Pseudomonas putida Ribosome-binding factor A (rbfA)

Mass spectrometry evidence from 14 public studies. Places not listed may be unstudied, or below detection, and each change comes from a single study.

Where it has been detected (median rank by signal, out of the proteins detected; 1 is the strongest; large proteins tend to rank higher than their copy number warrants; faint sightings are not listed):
- cultured cells	rank 750 of 2000 (14 studies, middle half 690 to 890)

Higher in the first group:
- engineered Pseudomonas putida KT2440 strain grown in M9 minimal medium; p-coumarate added to D-alanine and L-malate vs D-alanine and L-malate alone: 1.5× (n=3)

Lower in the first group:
- Pseudomonas putida KT2440 wild-type strain cultures; acetate vs glucose as carbon source: 3.2× (n=3)
- Pseudomonas putida KT2440 isoprenol-producing CRISPRi strains; CRISPRi of PP_0812, PP_0815 vs control strain: 1.9× (n=3)
- Pseudomonas putida KT2440 CRISPRi strains engineered for isoprenol production; CRISPRi PP_0368+PP_0437 vs control strain: 1.5× (n=3)
- Pseudomonas putida KT2440 CRISPRi strains engineered for isoprenol production; CRISPRi PP_0368+PP_0751+PP_0812+PP_0815 vs control strain: 2.1× (n=3)
- Pseudomonas putida KT2440 CRISPRi strains engineered for isoprenol production; CRISPRi PP_0368+PP_0751+PP_0812 vs control strain: 2.1× (n=3)
- Pseudomonas putida KT2440 CRISPRi strains engineered for isoprenol production; CRISPRi PP_0368+PP_0751+PP_4189 vs control strain: 2× (n=3); this study has 9 more such comparisons